# RARS1 Arginine--tRNA ligase, cytoplasmic, Macaca fascicularis

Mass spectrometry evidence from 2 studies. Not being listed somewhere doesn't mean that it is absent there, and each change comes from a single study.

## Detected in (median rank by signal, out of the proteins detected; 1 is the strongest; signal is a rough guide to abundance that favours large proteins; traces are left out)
  spinal cord  #1200 of 5200 (1 study)
  cerebral cortex  #1500 of 5300 (1 study)

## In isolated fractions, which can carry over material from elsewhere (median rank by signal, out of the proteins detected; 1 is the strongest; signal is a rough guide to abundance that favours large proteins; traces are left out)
  cerebral cortex, synaptosomes  #2100 of 7900 (1 study)